## TG 18:0_16:0_16:0

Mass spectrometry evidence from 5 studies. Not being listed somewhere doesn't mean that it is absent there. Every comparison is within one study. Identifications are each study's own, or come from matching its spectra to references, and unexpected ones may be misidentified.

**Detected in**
  U2OS cells (Homo sapiens); 1 study
  dorsolateral prefrontal cortex (Homo sapiens); 1 study
  adipocyte spheroids (Homo sapiens); 1 study
  liver (Mus musculus); 1 study
  bone marrow-derived macrophages (Mus musculus); 1 study

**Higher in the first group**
  bone marrow-derived macrophages from mice | LPS plus IFNγ vs untreated | 7.3x (n=4)
  liver of chow-fed mice | hepatocyte-specific Fitm2 knockout vs floxed control | 1.8x (n=5)
  human U2OS osteosarcoma cells expressing Dmr-PERK | dimerizer (8 h) vs untreated | 1.5x (n=3)
  human U2OS osteosarcoma cells expressing Dmr-PERK | dimerizer (24 h) vs untreated | 1.8x (n=3)